Title: PSMB6 – Proteasome subunit beta, Felis catus

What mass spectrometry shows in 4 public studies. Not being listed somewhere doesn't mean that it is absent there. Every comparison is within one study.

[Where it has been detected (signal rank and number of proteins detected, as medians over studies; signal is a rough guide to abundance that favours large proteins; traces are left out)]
skeletal muscle | #400 of 2100 (1 study)
oocytes | #680 of 3200 (1 study)
blood serum | #650 of 1600 (1 study)
renal cortex | #1800 of 2600 (1 study)